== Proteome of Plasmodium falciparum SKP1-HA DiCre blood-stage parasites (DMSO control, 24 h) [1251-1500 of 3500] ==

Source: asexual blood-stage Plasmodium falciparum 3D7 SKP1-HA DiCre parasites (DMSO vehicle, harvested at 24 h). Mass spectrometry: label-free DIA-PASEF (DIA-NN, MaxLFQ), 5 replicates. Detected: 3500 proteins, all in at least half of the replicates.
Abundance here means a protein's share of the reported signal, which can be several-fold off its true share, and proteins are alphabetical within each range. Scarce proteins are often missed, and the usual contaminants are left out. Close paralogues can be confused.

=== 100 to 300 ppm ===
gene	name
PF14_0444	Uncharacterized protein PF3D7_1446700
PF3D7_0113200	Uncharacterized protein
PF3D7_0403200	Pre-mRNA splicing factor, putative
PF3D7_0417500.1	Memo-like protein
PF3D7_0418500	Trafficking protein particle complex subunit
PF3D7_0505200	Actin-like protein, putative
PF3D7_0509000	Alpha-soluble NSF attachment protein, putative
PF3D7_0528700	Peptidyl-prolyl cis-trans isomerase
PF3D7_0529500	Cell cycle regulator protein, putative
PF3D7_0530100	SNARE protein, putative
PF3D7_0606200	Ubiquitin-conjugating enzyme E2 PEX4, putative
PF3D7_0616300	Uncharacterized protein
PF3D7_0628600	DNA methyltransferase 1-associated protein 1, putative
PF3D7_0704400	Phosphoinositide-binding protein, putative
PF3D7_0708300	non-specific serine/threonine protein kinase
PF3D7_0716000	RNA-binding protein, putative
PF3D7_0720700	Phosphoinositide-binding protein, putative
PF3D7_0810500	protein-serine/threonine phosphatase
PF3D7_0818800	U3 small nucleolar ribonucleoprotein protein IMP4, putative
PF3D7_0824900	Uncharacterized protein
PF3D7_0828300	Uncharacterized protein
PF3D7_0830300	Sporozoite invasion-associated protein 2
PF3D7_1017600	Inhibitor of growth protein N-terminal histone-binding domain-containing protein
PF3D7_1022600	Kelch protein K10
PF3D7_1027400	DNA-directed RNA polymerase II subunit RPB7, putative
PF3D7_1032800	Leucine-rich repeat protein
PF3D7_1105300	Uncharacterized protein
PF3D7_1108000	IWS1-like protein, putative
PF3D7_1110200	Pre-mRNA-processing factor 6, putative
PF3D7_1119800	Alternative splicing factor ASF-1, putative
PF3D7_1206800	Uncharacterized protein
PF3D7_1215400	Uncharacterized protein
PF3D7_1227600	Uncharacterized protein
PF3D7_1233600	RING-type E3 ubiquitin transferase
PF3D7_1234500	Uncharacterized protein
PF3D7_1321400	Palmitoyltransferase
PF3D7_1324800	Dihydrofolate synthase/folylpolyglutamate synthase
PF3D7_1331200	Uncharacterized protein
PF3D7_1352800	Vacuolar fusion protein MON1, putative
PF3D7_1355700	protein-serine/threonine phosphatase
PF3D7_1356200	Mitochondrial import inner membrane translocase subunit TIM23, putative
PF3D7_1367000	Suppressor of kinetochore protein 1, putative
PF3D7_1371800	Uncharacterized protein
PF3D7_1404500	rRNA biogenesis protein RRP5, putative
PF3D7_1415400	Btz domain-containing protein
PF3D7_1419400	Uncharacterized protein
PF3D7_1421000	DIX domain-containing protein, putative
PF3D7_1431300	Large subunit GTPase 1, putative
PF3D7_1439400	Cytochrome b-c1 complex subunit Rieske, putative
PF3D7_1446900	Glutaminyl-peptide cyclotransferase, putative
PF3D7_1449500	AP2 domain transcription factor AP2-O5, putative
PF3D7_1452700	U1 snRNP-associated protein, putative
PF3D7_1455400	Hemolysin III
PF3D7_1471000	RNA 3'-terminal phosphate cyclase-like protein, putative
PF3D7_1471400	Diacylglycerol kinase
PF3D7_1472300	Intimal thickness related receptor IRP domain-containing protein
PFC0810c	Uncharacterized protein PFC0810c
RH2a	Reticulocyte-binding protein homolog 2a

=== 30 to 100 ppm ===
gene name	protein name
AAT1	Putative amino acid transporter AAT1
APN1	Apurinic-apyrimidinic endonuclease 1
C6KTD4	
ICP	Falstatin
MSP2	Merozoite surface protein 2
PF3D7_0106400	Pre-rRNA-processing protein TSR2, putative
PF3D7_0110400	DNA-directed RNA polymerase II subunit RPB9, putative
PF3D7_0204100	Sel1 repeat-containing protein, putative
PF3D7_0209400	Sugar phosphate phosphatase
PF3D7_0212900	Arginyl-tRNA--protein transferase
PF3D7_0214800	Uncharacterized protein
PF3D7_0215400	Uncharacterized protein
PF3D7_0217700	E2F-associated phosphoprotein, putative
PF3D7_0218400	ATP-dependent RNA helicase DDX47, putative
PF3D7_0220600	Exported protein (Hyp9)
PF3D7_0302100	non-specific serine/threonine protein kinase
PF3D7_0303200	phosphatidate phosphatase
PF3D7_0306100	Uncharacterized protein
PF3D7_0307500	Protein FAM33A
PF3D7_0309300	carnosine N-methyltransferase
PF3D7_0312500	Major facilitator superfamily-related transporter, putative
PF3D7_0316500	Kinetochore protein NUF2, putative
PF3D7_0322100	mRNA 5'-phosphatase
PF3D7_0404700	Dipeptidyl peptidase 1
PF3D7_0406500	NYN domain-containing protein, putative
PF3D7_0407800	Protein CINCH
PF3D7_0409100	U4/U6 small nuclear ribonucleoprotein PRP31, putative
PF3D7_0409600	Replication protein A1, large subunit
PF3D7_0410800	Asparagine-rich protein
PF3D7_0414300	Rab5-interacting protein, putative
PF3D7_0422000	Steroid dehydrogenase, putative
PF3D7_0505000	MMS19-like protein, putative
PF3D7_0514900	Uncharacterized protein
PF3D7_0515800	BolA-like protein, putative
PF3D7_0516700	Ubiquitin carboxyl-terminal hydrolase 2, putative
PF3D7_0519600	Zinc finger protein, putative
PF3D7_0520200	Mediator of RNA polymerase II transcription subunit 17, putative
PF3D7_0521000	Uncharacterized protein
PF3D7_0525000	Zinc finger protein, putative
PF3D7_0526500	Suppressor of forked domain-containing protein
PF3D7_0603500	Cation/H+ antiporter
PF3D7_0611800	Uncharacterized protein
PF3D7_0611900	Lsm12, putative
PF3D7_0613300	Rhoptry protein ROP14
PF3D7_0613700	Syntaxin-binding protein, putative
PF3D7_0614400	Pre-mRNA-splicing factor CWF7, putative
PF3D7_0615400	Ribonuclease, putative
PF3D7_0619000.1	FPL domain-containing protein
PF3D7_0619900	Splicing factor 3A subunit 2, putative
PF3D7_0622600	Cytochrome b-c1 complex subunit 9, putative
PF3D7_0624400	Uncharacterized protein
PF3D7_0626100	Oxidoreductase, short-chain dehydrogenase family, putative
PF3D7_0704600	HECT-type E3 ubiquitin transferase
PF3D7_0705500	phosphoinositide 5-phosphatase
PF3D7_0710700	Uncharacterized protein
PF3D7_0711700	Erythrocyte membrane protein 1, PfEMP1
PF3D7_0715900	Cation diffusion facilitator family protein, putative
PF3D7_0717400	Queuine tRNA-ribosyltransferase, putative
PF3D7_0719000	Uncharacterized protein
PF3D7_0722500	Pre-mRNA-splicing factor CWC15, putative
PF3D7_0722600	U3 small nucleolar RNA-associated protein 7, putative
PF3D7_0723400	Uncharacterized protein
PF3D7_0725200	Mago nashi protein homologue, putative
PF3D7_0726400	Uncharacterized protein
PF3D7_0728800	Uncharacterized protein
PF3D7_0731500	Erythrocyte binding antigen-175
PF3D7_0802300	Periodic tryptophan protein 2, putative
PF3D7_0804800	Peptidyl-prolyl cis-trans isomerase
PF3D7_0804900	GTPase-activating protein, putative
PF3D7_0808100	AP-3 complex subunit delta, putative
PF3D7_0810300	Protein phosphatase PPM5, putative
PF3D7_0813000	Uncharacterized protein
PF3D7_0813200	Nuclear migration protein nudC
PF3D7_0818500	Zinc finger protein, putative
PF3D7_0819100	BRIX domain, putative
PF3D7_0820500	Protein transport protein YIF1, putative
PF3D7_0822800	U5 small nuclear ribonucleoprotein 40 kDa protein, putative
PF3D7_0826500	RING-type E3 ubiquitin transferase
PF3D7_0827300	Uncharacterized protein
PF3D7_0901800	Uncharacterized protein
PF3D7_0903500	Nucleoporin NUP138, putative
PF3D7_0904400	Signal peptidase complex subunit 3
PF3D7_0904500	Prefoldin subunit 4
PF3D7_0908000	Plasma membrane protein 1, putative
PF3D7_0916500	Ubiquitin fusion degradation protein 1
PF3D7_0921200	Uncharacterized protein
PF3D7_0924400	Uncharacterized protein
PF3D7_0929000	Transcription initiation factor TFIID subunit 7, putative
PF3D7_0933000	CSTF domain-containing protein, putative
PF3D7_1001600	Exported lipase 2
PF3D7_1004500	Uncharacterized protein
PF3D7_1009400	Zinc finger protein, putative
PF3D7_1014100	Merozoite surface protein MSA180
PF3D7_1016400	non-specific serine/threonine protein kinase
PF3D7_1017500	Myosin essential light chain ELC
PF3D7_1022000	RNA-binding protein, putative
PF3D7_1028300	rRNA-processing protein EBP2, putative
PF3D7_1030600	N(6)-L-threonylcarbamoyladenine synthase
PF3D7_1034400	Succinate dehydrogenase [ubiquinone] flavoprotein subunit, mitochondrial
PF3D7_1104700.2	DNA-directed RNA polymerase III subunit RPC8, putative
PF3D7_1106200	Uncharacterized protein
PF3D7_1107200	CCZ1/INTU/HSP4 first Longin domain-containing protein
PF3D7_1109400	Essential nuclear protein 1, putative
PF3D7_1110500	Vacuolar protein sorting-associated protein 35
PF3D7_1116300	Peptidyl-prolyl cis-trans isomerase
PF3D7_1118400	Haloacid dehalogenase-like hydrolase, putative
PF3D7_1125100	ATP synthase F0 subunit b-like protein, putative
PF3D7_1125900	XTBD domain-containing protein, putative
PF3D7_1127500	Protein disulfide-isomerase, putative
PF3D7_1128400	Bifunctional farnesyl/geranylgeranyl diphosphate synthase
PF3D7_1131800	Oxysterol-binding protein, putative
PF3D7_1133900	Uncharacterized protein
PF3D7_1135900	3-oxo-5-alpha-steroid 4-dehydrogenase, putative
PF3D7_1136800	DnaJ protein, putative
PF3D7_1138700	Uncharacterized protein
PF3D7_1138800	WD repeat-containing protein, putative
PF3D7_1139300	AP2 domain transcription factor, putative
PF3D7_1145800	DNA-directed RNA polymerase III subunit RPC3
PF3D7_1147300	Uncharacterized protein
PF3D7_1202100.1	SRAP domain-containing protein, putative
PF3D7_1202600	Ribosome quality control complex subunit 2
PF3D7_1203200	Signal recognition particle 14 kDa protein
PF3D7_1203500	Threonylcarbamoyl-AMP synthase
PF3D7_1205700	hydroxyacylglutathione hydrolase
PF3D7_1205900	DUF726-domain-containing protein
PF3D7_1210300	Proteasome assembly chaperone 4
PF3D7_1211200	Uncharacterized protein
PF3D7_1213200	Mediator of RNA polymerase II transcription subunit 18, putative
PF3D7_1217900	PPPDE peptidase domain-containing protein, putative
PF3D7_1218300	AP-2 complex subunit mu, putative
PF3D7_1219600	Phospholipid-transporting ATPase
PF3D7_1231600	RNA helicase
PF3D7_1232200	Dihydrolipoyl dehydrogenase
PF3D7_1232300	Cytochrome b5, putative
PF3D7_1235500	mRNA methyltransferase, putative
PF3D7_1237800	Ubiquitin-like modifier HUB1, putative
PF3D7_1238600	Sphingomyelin phosphodiesterase
PF3D7_1241900	Tetratricopeptide repeat protein, putative
PF3D7_1245100	Kinesin-13, putative
PF3D7_1302700	ATP-dependent RNA helicase DHR1, putative
PF3D7_1311200	Alternative splicing regulator, putative
PF3D7_1311300	ATP synthase subunit gamma
PF3D7_1315000	Uncharacterized protein
PF3D7_1315600	CDP-diacylglycerol--inositol 3-phosphatidyltransferase
PF3D7_1316100	Kinase
PF3D7_1316900	Enhancer of polycomb-like protein
PF3D7_1317300	RRM domain-containing protein
PF3D7_1322000	Nucleoside-diphosphatase, putative
PF3D7_1324400	PRELI domain-containing protein, putative
PF3D7_1326300	RNA-binding protein, putative
PF3D7_1326700	Uncharacterized protein
PF3D7_1328500	Alpha/beta-hydrolase, putative
PF3D7_1330300	DnaJ protein, putative
PF3D7_1332200	Uncharacterized protein
PF3D7_1337300	Exoribonuclease, putative
PF3D7_1340700	Ras-related protein Rab-11B
PF3D7_1342100	Aconitate hydratase
PF3D7_1344700	Uncharacterized protein
PF3D7_1351000	Phosphatidylinositol transfer protein, putative
PF3D7_1353700	Reactive oxygen species modulator 1, putative
PF3D7_1355800	Splicing factor subunit
PF3D7_1360100	RNA-binding protein, putative
PF3D7_1361000	Protein arginine N-methyltransferase
PF3D7_1363400	Polyubiquitin binding protein, putative
PF3D7_1365700	SNARE associated Golgi protein, putative
PF3D7_1402500	Ribosomal protein S27a, putative
PF3D7_1406000	RNA-binding protein 8A, putative
PF3D7_1406300	Glycerophosphodiester phosphodiesterase
PF3D7_1406700	Vacuolar protein sorting-associated protein 29
PF3D7_1411500	MI domain-containing protein
PF3D7_1412600	Deoxyhypusine synthase
PF3D7_1412700	AAA family ATPase, putative
PF3D7_1421500	Mitochondrial import inner membrane translocase subunit
PF3D7_1431600	Succinate--CoA ligase [ADP-forming] subunit beta, mitochondrial
PF3D7_1433400	Zinc finger protein, putative
PF3D7_1434500	Midasin
PF3D7_1434700	Mitochondrial import inner membrane translocase subunit TIM17, putative
PF3D7_1437700	Succinyl-CoA ligase, putative
PF3D7_1439700	Leucine carboxyl methyltransferase 1
PF3D7_1445600	RNA-binding protein, putative
PF3D7_1448000	U3 small nucleolar RNA-associated protein 12, putative
PF3D7_1448600	SNARE protein, putative
PF3D7_1452400	Homeobox-containing protein
PF3D7_1455300	Pv-fam-g protein
PF3D7_1465200	Mediator of RNA polymerase II transcription subunit 4, putative
PF3D7_1469200	Shewanella-like protein phosphatase 1, putative
PF3D7_1470600	RAP protein, putative
PF3D7_1470700	Asparagine-rich protein
PKG	cGMP-dependent protein kinase
RBM22	Pre-mRNA-splicing factor RBM22 homolog
RTCB	RNA-splicing ligase RtcB homolog
SERA6	Serine-repeat antigen protein 6